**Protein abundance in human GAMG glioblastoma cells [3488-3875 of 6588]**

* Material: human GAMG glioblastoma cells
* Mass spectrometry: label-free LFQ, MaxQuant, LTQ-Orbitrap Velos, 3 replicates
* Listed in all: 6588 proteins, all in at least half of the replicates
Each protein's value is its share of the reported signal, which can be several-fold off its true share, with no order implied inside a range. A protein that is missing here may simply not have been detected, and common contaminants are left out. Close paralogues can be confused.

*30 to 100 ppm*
gene	description
DCAF1	DDB1- and CUL4-associated factor 1
GAN	Gigaxonin
LMCD1	LIM and cysteine-rich domains protein 1
LRCH3	DISP complex protein LRCH3
MCRIP1	Mapk-regulated corepressor-interacting protein 1
MPC2	Mitochondrial pyruvate carrier 2
NBN	Nibrin
NUDT19	Acyl-coenzyme A diphosphatase NUDT19
NUMB	Protein numb homolog
OCC1	Overexpressed in colon carcinoma 1 protein
PLP2	Proteolipid protein 2
POLR3GL	DNA-directed RNA polymerase III subunit RPC7-like
PSMB10	Proteasome subunit beta type-10
PTPN14	Tyrosine-protein phosphatase non-receptor type 14
RPS6KB1	Ribosomal protein S6 kinase beta-1
SMAD3	Mothers against decapentaplegic homolog 3
SRSF6	Serine/arginine-rich splicing factor 6
TACO1	Translational activator of cytochrome c oxidase 1
TMEM192	Transmembrane protein 192
TRIP12	E3 ubiquitin-protein ligase TRIP12
UBP1	Upstream-binding protein 1
UQCC1	Ubiquinol-cytochrome c reductase complex assembly factor 1
WDR70	WD repeat-containing protein 70

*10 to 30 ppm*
gene	protein_name
AARS2	Alanine--tRNA ligase, mitochondrial
ACSF3	Malonate--CoA ligase ACSF3, mitochondrial
ACTR10	Actin-related protein 10
ACYP1	Acylphosphatase-1
ADD2	Beta-adducin
AFG2A	ATPase family gene 2 protein homolog A
AGO1	Protein argonaute-1
AHCTF1	Protein ELYS
AKAP8	A-kinase anchor protein 8
AKT2	RAC-beta serine/threonine-protein kinase
ALG3	Dol-P-Man:Man(5)GlcNAc(2)-PP-Dol alpha-1,3-mannosyltransferase
ANAPC4	Anaphase-promoting complex subunit 4
ANKMY2	Ankyrin repeat and MYND domain-containing protein 2
ANKRD17	Ankyrin repeat domain-containing protein 17
ANLN	Anillin
AP3S1	AP-3 complex subunit sigma-1
ARAF	Serine/threonine-protein kinase A-Raf
ARFGAP2	ADP-ribosylation factor GTPase-activating protein 2
ARHGEF40	Rho guanine nucleotide exchange factor 40
ARID1B	AT-rich interactive domain-containing protein 1B
ARL2	ADP-ribosylation factor-like protein 2
ARL8B	ADP-ribosylation factor-like protein 8B
ARMH3	Armadillo-like helical domain-containing protein 3
ASCC2	Activating signal cointegrator 1 complex subunit 2
ASF1A	Histone chaperone ASF1A
ATAD1	Outer mitochondrial transmembrane helix translocase
ATP5IF1	ATPase inhibitor, mitochondrial
ATP6V1F	V-type proton ATPase subunit F
ATR	Serine/threonine-protein kinase ATR
B4DNA3	Adenylyl cyclase-associated protein
BAZ2A	Bromodomain adjacent to zinc finger domain protein 2A
BCAR1	Breast cancer anti-estrogen resistance protein 1
BCL10	B-cell lymphoma/leukemia 10
BLM	RecQ-like DNA helicase BLM
BORCS5	BLOC-1-related complex subunit 5
BPTF	Nucleosome-remodeling factor subunit BPTF
BST1	ADP-ribosyl cyclase/cyclic ADP-ribose hydrolase 2
C12orf57	Protein C10
C1orf50	Uncharacterized protein C1orf50
C2CD5	C2 domain-containing protein 5
C5orf22	UPF0489 protein C5orf22
C9orf78	Splicing factor C9orf78
CAMSAP2	Calmodulin-regulated spectrin-associated protein 2
CAPN7	Calpain-7
CARHSP1	Calcium-regulated heat-stable protein 1
CASP1	Caspase-1
CASP8	Caspase-8
CCDC9	Coiled-coil domain-containing protein 9
CCDC9B	Coiled-coil domain-containing protein 9B
CCNT1	Cyclin-T1
CDA	Cytidine deaminase
CDK7	Cyclin-dependent kinase 7
CELSR1	Cadherin EGF LAG seven-pass G-type receptor 1
CFAP298	Cilia- and flagella-associated protein 298
CHAF1A	Chromatin assembly factor 1 subunit A
CHD8	Chromodomain-helicase-DNA-binding protein 8
CIAO2B	Cytosolic iron-sulfur assembly component 2B
CIAPIN1	Anamorsin
CLCN7	H(+)/Cl(-) exchange transporter 7
CLMP	CXADR-like membrane protein
CLU	Clusterin
CNNM3	Metal transporter CNNM3
CNOT3	CCR4-NOT transcription complex subunit 3
COG1	Conserved oligomeric Golgi complex subunit 1
COIL	Coilin
COL18A1	Collagen alpha-1(XVIII) chain
COQ5	2-methoxy-6-polyprenyl-1,4-benzoquinol methylase, mitochondrial
COX15	Heme A synthase COX15
CPD	Carboxypeptidase D
CPS1	Carbamoyl-phosphate synthase [ammonia], mitochondrial
CPTP	Ceramide-1-phosphate transfer protein
CRELD2	Protein disulfide isomerase CRELD2
CRYZL1	Quinone oxidoreductase-like protein 1
CST3	Cystatin-C
CTBS	Di-N-acetylchitobiase
CUL7	Cullin-7
CWF19L1	CWF19-like protein 1
CYB5R4	Cytochrome b5 reductase 4
DAAM1	Disheveled-associated activator of morphogenesis 1
DCAF11	DDB1- and CUL4-associated factor 11
DCBLD2	Discoidin, CUB and LCCL domain-containing protein 2
DERA	Deoxyribose-phosphate aldolase
DHTKD1	2-oxoadipate dehydrogenase complex component E1
DICER1	Endoribonuclease Dicer
DIS3L2	DIS3-like exonuclease 2
DNAAF5	Dynein axonemal assembly factor 5
DNMBP	Dynamin-binding protein
DOHH	Deoxyhypusine hydroxylase
DOLPP1	Dolichyldiphosphatase 1
DPP4	Dipeptidyl peptidase 4
ECSIT	Evolutionarily conserved signaling intermediate in Toll pathway, mitochondrial
ELOA	Elongin-A
EMC4	ER membrane protein complex subunit 4
EML2	Echinoderm microtubule-associated protein-like 2
EOGT	EGF domain-specific O-linked N-acetylglucosamine transferase
EPN1	Epsin-1
EPS8L2	Epidermal growth factor receptor kinase substrate 8-like protein 2
ERCC5	DNA excision repair protein ERCC-5
ERCC6L	DNA excision repair protein ERCC-6-like
EXOSC1	Exosome complex component CSL4
EXT2	Exostosin-2
FAM169A	Soluble lamin-associated protein of 75 kDa
FBXW11	F-box/WD repeat-containing protein 11
FER	Tyrosine-protein kinase Fer
FLOT2	Flotillin-2
FMNL3	Formin-like protein 3
FNBP1L	Formin-binding protein 1-like
FOXRED1	FAD-dependent oxidoreductase domain-containing protein 1
FTO	Alpha-ketoglutarate-dependent dioxygenase FTO
GATAD2A	Transcriptional repressor p66-alpha
GATB	Glutamyl-tRNA(Gln) amidotransferase subunit B, mitochondrial
GCA	Grancalcin
GCAT	2-amino-3-ketobutyrate coenzyme A ligase, mitochondrial
GCLC	Glutamate--cysteine ligase catalytic subunit
GCSH	Glycine cleavage system H protein, mitochondrial
GLRX	Glutaredoxin-1
GM2A	Ganglioside GM2 activator
GNA12	Guanine nucleotide-binding protein subunit alpha-12
GOLGA5	Golgin subfamily A member 5
GOLM2	Protein GOLM2
GOSR1	Golgi SNAP receptor complex member 1
GPN1	GPN-loop GTPase 1
GSTT1	Glutathione S-transferase theta-1
GTF2E2	Transcription initiation factor IIE subunit beta
GTF2H1	General transcription factor IIH subunit 1
GTF3C5	General transcription factor 3C polypeptide 5
GTPBP10	GTP-binding protein 10
H1-10	Histone H1.10
H1-4	Histone H1.4
HBS1L	HBS1-like protein
HDHD2	Haloacid dehalogenase-like hydrolase domain-containing protein 2
HEATR5B	HEAT repeat-containing protein 5B
HEATR6	HEAT repeat-containing protein 6
HECA	Headcase protein homolog
HGH1	Protein HGH1 homolog
HIF1AN	Hypoxia-inducible factor 1-alpha inhibitor
HLTF	Helicase-like transcription factor
HMG20A	High mobility group protein 20A
HMGN2	Non-histone chromosomal protein HMG-17
HOMER3	Homer protein homolog 3
HS2ST1	Heparan sulfate 2-O-sulfotransferase 1
HSP90AB2P	Putative heat shock protein HSP 90-beta 2
HSPA12A	Heat shock 70 kDa protein 12A
HTRA2	Serine protease HTRA2, mitochondrial
IFT27	Intraflagellar transport protein 27 homolog
ILKAP	Integrin-linked kinase-associated serine/threonine phosphatase 2C
IMP4	U3 small nucleolar ribonucleoprotein protein IMP4
IMPACT	Protein IMPACT
INA	Alpha-internexin
INPP1	Inositol polyphosphate 1-phosphatase
INTS13	Integrator complex subunit 13
INTS14	Integrator complex subunit 14
INTS9	Integrator complex subunit 9
IREB2	Iron-responsive element-binding protein 2
IRF2BP1	Interferon regulatory factor 2-binding protein 1
IRGQ	Immunity-related GTPase family Q protein
ISG20L2	Interferon-stimulated 20 kDa exonuclease-like 2
ITFG1	T-cell immunomodulatory protein
ITM2C	Integral membrane protein 2C
ITPR2	Inositol 1,4,5-trisphosphate-gated calcium channel ITPR2
KAT7	Histone acetyltransferase KAT7
KATNA1	Katanin p60 ATPase-containing subunit A1
KDM2A	Lysine-specific demethylase 2A
KDSR	3-ketodihydrosphingosine reductase
KGD4	Alpha-ketoglutarate dehydrogenase component 4
KIAA0930	Uncharacterized protein KIAA0930
KIF4A	Chromosome-associated kinesin KIF4A
KMT2A	Histone-lysine N-methyltransferase 2A
KYAT1	Kynurenine--oxoglutarate transaminase 1
LARP4	La-related protein 4
LDLR	Low-density lipoprotein receptor
LIN7C	Protein lin-7 homolog C
LMO7	LIM domain only protein 7
LRRC20	Leucine-rich repeat-containing protein 20
LSM6	U6 snRNA-associated Sm-like protein LSm6
LYPLAL1	Lysophospholipase-like protein 1
MAGEA3	Melanoma-associated antigen 3
MAGED1	Melanoma-associated antigen D1
MAIP1	m-AAA protease-interacting protein 1, mitochondrial
MAK16	Protein MAK16 homolog
MALT1	Mucosa-associated lymphoid tissue lymphoma translocation protein 1
MAN1A1	Mannosyl-oligosaccharide 1,2-alpha-mannosidase IA
MAN2C1	Alpha-mannosidase 2C1
MANBA	Beta-mannosidase
MAP2K3	Dual specificity mitogen-activated protein kinase kinase 3
MAP2K4	Dual specificity mitogen-activated protein kinase kinase 4
MAPK14	Mitogen-activated protein kinase 14
MAPRE3	Microtubule-associated protein RP/EB family member 3
MBD3	Methyl-CpG-binding domain protein 3
MGAT2	Alpha-1,6-mannosyl-glycoprotein 2-beta-N-acetylglucosaminyltransferase
MICALL2	MICAL-like protein 2
MIOS	GATOR2 complex protein MIOS
MKRN2	E3 ubiquitin-protein ligase makorin-2
MLYCD	Malonyl-CoA decarboxylase, mitochondrial
MOB2	MOB kinase activator 2
MOXD1	DBH-like monooxygenase protein 1
MPHOSPH6	M-phase phosphoprotein 6
MRC2	C-type mannose receptor 2
MRPL53	Large ribosomal subunit protein mL53
MRPL58	Large ribosomal subunit protein mL62
MRPS16	Small ribosomal subunit protein bS16m
MRPS33	Small ribosomal subunit protein mS33
MTA1	Metastasis-associated protein MTA1
MTMR1	Phosphatidylinositol-3-phosphate phosphatase MTMR1
MTMR2	Phosphatidylinositol-3,5-bisphosphate 3-phosphatase MTMR2
MTX2	Metaxin-2
NACC1	Nucleus accumbens-associated protein 1
NAGLU	Alpha-N-acetylglucosaminidase
NCAPG2	Condensin-2 complex subunit G2
NDUFB3	NADH dehydrogenase [ubiquinone] 1 beta subcomplex subunit 3
NECAP1	Adaptin ear-binding coat-associated protein 1
NEDD4L	E3 ubiquitin-protein ligase NEDD4-like
NEK7	Serine/threonine-protein kinase Nek7
NELFA	Negative elongation factor A
NFKB2	Nuclear factor NF-kappa-B p100 subunit
NGLY1	Peptide-N(4)-(N-acetyl-beta-glucosaminyl)asparagine amidase
NKAP	NF-kappa-B-activating protein
NOB1	RNA-binding protein NOB1
NOSIP	Nitric oxide synthase-interacting protein
NPM3	Nucleoplasmin-3
NR3C1	Glucocorticoid receptor
NRM	Nurim
NSUN5	28S rRNA (cytosine-C(5))-methyltransferase
NTMT1	N-terminal Xaa-Pro-Lys N-methyltransferase 1
NUCKS1	Nuclear ubiquitous casein and cyclin-dependent kinase substrate 1
NUDCD2	NudC domain-containing protein 2
NUDT15	Nucleotide triphosphate diphosphatase NUDT15
NUDT16L1	Tudor-interacting repair regulator protein
NUFIP2	FMR1-interacting protein NUFIP2
ORC2	Origin recognition complex subunit 2
PAXBP1	PAX3- and PAX7-binding protein 1
PCBD1	Pterin-4-alpha-carbinolamine dehydratase
PDK3	[Pyruvate dehydrogenase (acetyl-transferring)] kinase isozyme 3, mitochondrial
PEX19	Peroxisomal biogenesis factor 19
PGGT1B	Geranylgeranyl transferase type-1 subunit beta
PHACTR4	Phosphatase and actin regulator 4
PHAX	Phosphorylated adapter RNA export protein
PHC2	Polyhomeotic-like protein 2
PHF2	Lysine-specific demethylase PHF2
PHKG2	Phosphorylase b kinase gamma catalytic chain, liver/testis isoform
PHYH	Phytanoyl-CoA dioxygenase, peroxisomal
PIH1D1	PIH1 domain-containing protein 1
PIK3CA	Phosphatidylinositol 4,5-bisphosphate 3-kinase catalytic subunit alpha isoform
PIK3CB	Phosphatidylinositol 4,5-bisphosphate 3-kinase catalytic subunit beta isoform
PLAU	Urokinase-type plasminogen activator
PLEKHA2	Pleckstrin homology domain-containing family A member 2
PLEKHF1	Pleckstrin homology domain-containing family F member 1
PLPP1	Phospholipid phosphatase 1
PM20D2	Xaa-Arg dipeptidase
POLA2	DNA polymerase alpha subunit B
POLB	DNA polymerase beta
POLD2	DNA polymerase delta subunit 2
POM121C	Nuclear envelope pore membrane protein POM 121C
PPP1R10	Serine/threonine-protein phosphatase 1 regulatory subunit 10
PPP1R13L	RelA-associated inhibitor
PREB	Guanine nucleotide-exchange factor SEC12
PRSS23	Serine protease 23
PSMD9	26S proteasome non-ATPase regulatory subunit 9
PSME3IP1	PSME3-interacting protein
PTRHD1	Putative peptidyl-tRNA hydrolase PTRHD1
PUDP	Pseudouridine-5'-phosphatase
RAB11FIP5	Rab11 family-interacting protein 5
RAB24	Ras-related protein Rab-24
RAB43	Ras-related protein Rab-43
RABEP2	Rab GTPase-binding effector protein 2
RACGAP1	Rac GTPase-activating protein 1
RALGAPB	Ral GTPase-activating protein subunit beta
RBM42	RNA-binding protein 42
RBM45	RNA-binding protein 45
RBM6	RNA-binding protein 6
RBPMS	RNA-binding protein with multiple splicing
RCC1L	RCC1-like G exchanging factor-like protein
RHOT1	Mitochondrial Rho GTPase 1
RHOT2	Mitochondrial Rho GTPase 2
RIDA	2-iminobutanoate/2-iminopropanoate deaminase
RMC1	Regulator of MON1-CCZ1 complex
RMDN2	Regulator of microtubule dynamics protein 2
RNF214	RING finger protein 214
RP2	Protein XRP2
RPTOR	Regulatory-associated protein of mTOR
RRP7A	Ribosomal RNA-processing protein 7 homolog A
RRP8	Ribosomal RNA-processing protein 8
RUSF1	RUS family member 1
SAP18	Histone deacetylase complex subunit SAP18
SCAMP2	Secretory carrier-associated membrane protein 2
SDC4	Syndecan-4
SDHC	Succinate dehydrogenase cytochrome b560 subunit, mitochondrial
SERINC1	Serine incorporator 1
SHOC2	Leucine-rich repeat protein SHOC-2
SHPRH	E3 ubiquitin-protein ligase SHPRH
SIL1	Nucleotide exchange factor SIL1
SLC5A3	Sodium/myo-inositol cotransporter
SLC7A1	High affinity cationic amino acid transporter 1
SLC7A5	Large neutral amino acids transporter small subunit 1
SMAD1	Mothers against decapentaplegic homolog 1
SMARCA2	SWI/SNF-related matrix-associated actin-dependent regulator of chromatin subfamily A member 2
SMARCD2	SWI/SNF-related matrix-associated actin-dependent regulator of chromatin subfamily D member 2
SMNDC1	Survival of motor neuron-related-splicing factor 30
SNAP29	Synaptosomal-associated protein 29
SNRNP27	U4/U6.U5 small nuclear ribonucleoprotein 27 kDa protein
SNX14	Sorting nexin-14
SNX27	Sorting nexin-27
SORBS3	Vinexin
SORT1	Sortilin
SRP19	Signal recognition particle 19 kDa protein
STAG1	Cohesin subunit SA-1
STEAP3	Metalloreductase STEAP3
STK11IP	Serine/threonine-protein kinase 11-interacting protein
STX17	Syntaxin-17
STX7	Syntaxin-7
STXBP2	Syntaxin-binding protein 2
STXBP5	Syntaxin-binding protein 5
SURF6	Surfeit locus protein 6
TACC1	Transforming acidic coiled-coil-containing protein 1
TAF2	Transcription initiation factor TFIID subunit 2
TAF6	Transcription initiation factor TFIID subunit 6
TARS3	Threonine--tRNA ligase 2, cytoplasmic
TATDN1	Deoxyribonuclease TATDN1
TELO2	Telomere length regulation protein TEL2 homolog
THNSL1	Threonine synthase-like 1
TIMM9	Mitochondrial import inner membrane translocase subunit Tim9
TMEM11	Transmembrane protein 11, mitochondrial
TMEM230	Transmembrane protein 230
TMEM30A	Cell cycle control protein 50A
TNRC6B	Trinucleotide repeat-containing gene 6B protein
TOPBP1	DNA topoisomerase 2-binding protein 1
TPRG1L	Tumor protein p63-regulated gene 1-like protein
TRIM26	Tripartite motif-containing protein 26
TRMT1L	tRNA (guanine(27)-N(2))-dimethyltransferase
TTC9C	Tetratricopeptide repeat protein 9C
TTYH3	Protein tweety homolog 3
TUFT1	Tuftelin
TUT4	Terminal uridylyltransferase 4
TXNDC15	Thioredoxin domain-containing protein 15
UBAP2	Ubiquitin-associated protein 2
UBE2G1	Ubiquitin-conjugating enzyme E2 G1
UBFD1	Ubiquitin domain-containing protein UBFD1
UBXN4	UBX domain-containing protein 4
UBXN7	UBX domain-containing protein 7
UCKL1	Uridine-cytidine kinase-like 1
UEVLD	Ubiquitin-conjugating enzyme E2 variant 3
UNC119B	Protein unc-119 homolog B
UNC93B1	Protein unc-93 homolog B1
URGCP	Up-regulator of cell proliferation
URI1	Unconventional prefoldin RPB5 interactor 1
USP34	Ubiquitin carboxyl-terminal hydrolase 34
UTP23	rRNA-processing protein UTP23 homolog
UTP3	Something about silencing protein 10
VPS35L	VPS35 endosomal protein-sorting factor-like
WDHD1	WD repeat and HMG-box DNA-binding protein 1
WDR45B	WD repeat domain phosphoinositide-interacting protein 3
WDR59	GATOR2 complex protein WDR59
WDR91	WD repeat-containing protein 91
WRAP53	Telomerase Cajal body protein 1
WRNIP1	ATPase WRNIP1
YAP1	Transcriptional coactivator YAP1
YIF1B	Protein YIF1B
YIPF5	Protein YIPF5
ZDHHC5	Palmitoyltransferase ZDHHC5
ZFYVE16	Zinc finger FYVE domain-containing protein 16
ZNF185	Zinc finger protein 185
ZNF346	Zinc finger protein 346
ZNF451	E3 SUMO-protein ligase ZNF451
ZNF512	Zinc finger protein 512
ZNRD2	Protein ZNRD2